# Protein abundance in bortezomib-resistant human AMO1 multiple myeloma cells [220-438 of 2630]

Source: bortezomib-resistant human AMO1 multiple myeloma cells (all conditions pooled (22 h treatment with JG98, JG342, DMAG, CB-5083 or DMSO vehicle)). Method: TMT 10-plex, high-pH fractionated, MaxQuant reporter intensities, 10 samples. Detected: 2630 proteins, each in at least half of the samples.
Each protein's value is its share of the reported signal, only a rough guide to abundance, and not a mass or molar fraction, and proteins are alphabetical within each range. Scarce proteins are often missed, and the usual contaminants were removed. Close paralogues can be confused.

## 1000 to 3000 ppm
  CACYBP
  DLD
  EIF4H
  ETFB
  FABP5
  FEN1
  GOT1
  ILF3
  KPNB1
  LDHB
  LRPPRC
  MAPRE1
  MZB1
  PAICS
  PFKP
  PHGDH
  PSMC3
  RPL23
  RPN1
  RPS18
  RPS20
  SMC2
  SNW1
  TCEA1
  TRIM28
  YWHAZ

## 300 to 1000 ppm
  ACAA2
  ACIN1
  ACO2
  ACP1
  AHCY
  AIFM1
  AIMP1
  AK2
  ANP32A
  ANP32B
  ANXA5
  APEX1
  ARHGDIA
  ATOX1
  ATP2A2
  ATP5PD
  ATP6V1E1
  ATXN2L
  BTF3
  CAP1
  CBR1
  CD48
  CDC37
  CHD1L
  CHMP2A
  CKAP5
  COX5A
  DDX1
  DDX21
  DDX24
  DDX27
  DDX39A
  DDX46
  DLAT
  DNAJB1
  EIF1AX/EIF1AY
  EIF2S3/EIF2S3B
  EIF3C/EIF3CL
  EIF3I
  EIF4A1/EIF4A2
  EIF4B
  EIF4G1
  EIF5A/EIF5A2/EIF5AL1
  ENO3
  ENSA
  ERP29
  EZR
  FARSB
  FASN
  FBL
  FMNL1
  FUBP1
  G3BP1
  GANAB
  GART
  GDI2
  GLDC
  GLO1
  GNL3
  GTPBP4
  H1-10
  H2BC11
  H3-7
  HADHB
  HCLS1
  HNRNPA0
  HNRNPDL
  HNRNPF
  HNRNPH1
  HNRNPR
  HNRNPUL2
  HP1BP3
  HSPA4
  IDH3A
  IQGAP1
  JCHAIN
  KHDRBS1
  KTN1
  LARS1
  LCP1
  LGALS1
  LONP1
  LRRC59
  LSP1
  LUC7L2
  MACROH2A1
  MANF
  MAP4
  MAT2A
  MCM3
  MCM4
  MCM7
  MKI67
  MPHOSPH10
  MTHFD2
  MYL6
  NAP1L4
  NOP2
  NOP56
  NSUN2
  NUDC
  NUMA1
  OLA1
  PARK7
  PCNA
  PCNP
  PDCD11
  PDCD5
  PDHA1
  PEBP1
  PES1
  PFDN2
  PFDN6
  PGD
  PHB1
  PHB2
  PMVK
  PNN
  PPIF
  PRPF3
  PRPF6
  PRRC2C
  PSAT1
  PSMA7
  PSMC1
  PSMC2
  PSMC4
  PSMC5
  PSME1
  PSPC1
  PTBP1
  PTGES3
  PURA
  RANBP2
  RANGAP1
  RBBP7
  RBM14
  RBM26
  RFC4
  RPL15
  RPL18
  RPL19
  RPL22
  RPL23A
  RPL31
  RPL35
  RPL36
  RPL36A
  RPL37A
  RPL38
  RPS14
  RPS23
  RPS24
  RPS27A/UBB/UBC
  RPS29
  RPS5
  RPSA
  RTCB
  RUVBL2
  SAFB
  SDHA
  SF3B1
  SF3B2
  SLC25A6
  SMC3
  SNRNP70
  SNRPA1
  SNRPB
  SNU13
  SOD1
  SRP14
  SRSF1
  SRSF3
  SRSF6
  ST13/ST13P5
  SUCLG1
  SUPT16H
  TARS1
  TCP1
  TOMM70
  TPD52
  TPM3
  TPR
  TPT1
  TUBB
  UBA2
  UCHL1
  UQCRB
  WARS1
  WDR1
  XRCC5
  ZC3H11A
  ZRANB2